## mbug-1 CUB-like domain-containing protein in Caenorhabditis elegans

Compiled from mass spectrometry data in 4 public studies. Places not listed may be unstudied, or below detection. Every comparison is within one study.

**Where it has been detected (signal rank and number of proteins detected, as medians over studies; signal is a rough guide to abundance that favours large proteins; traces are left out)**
whole worm | #920 of 1400 (1 study)
L4 larva | #1000 of 1700 (1 study)

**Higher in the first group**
day 6 vs day 0, wild type — insoluble protein aggregates from Caenorhabditis elegans — quantified only in wt D6 (n=3)
vhl-1(ok161) mutant vs wild type — young adult Caenorhabditis elegans worms — 7-fold (n=3)